== CEACAM1 (CEA cell adhesion molecule 1) in Canis lupus ==

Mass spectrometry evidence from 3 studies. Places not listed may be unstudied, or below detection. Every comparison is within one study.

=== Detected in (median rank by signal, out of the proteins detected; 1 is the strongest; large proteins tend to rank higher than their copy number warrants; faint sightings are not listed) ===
cerebrospinal fluid	rank 470 of 1000 (1 study)
endothelial colony-forming cells	rank 2600 of 7200 (1 study)

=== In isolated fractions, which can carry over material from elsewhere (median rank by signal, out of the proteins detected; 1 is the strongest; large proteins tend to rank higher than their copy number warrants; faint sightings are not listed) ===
MDCK cells, extracellular vesicles	rank 160 of 570 (1 study)